# INSR (Tyrosine-protein kinase receptor), Sus scrofa

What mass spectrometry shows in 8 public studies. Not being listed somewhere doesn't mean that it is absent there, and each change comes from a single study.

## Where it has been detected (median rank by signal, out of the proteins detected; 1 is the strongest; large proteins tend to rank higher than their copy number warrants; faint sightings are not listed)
granulosa cells: rank 1500 of 4300 (1 study)
kidney: rank 1500 of 3300 (1 study)
pancreas: rank 2200 of 6500 (2 studies, 1800 to 2700)
anterior pituitary cells: rank 2300 of 6400 (1 study)
endometrium: rank 2900 of 5100 (1 study)
liver: rank 3600 of 5600 (1 study)

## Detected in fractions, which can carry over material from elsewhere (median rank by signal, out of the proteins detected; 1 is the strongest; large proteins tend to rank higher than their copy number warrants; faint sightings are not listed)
gastric parietal cells, stimulation-associated vesicles: rank 500 of 2400 (1 study)
gastric parietal cells, tubulovesicles: rank 580 of 2400 (1 study)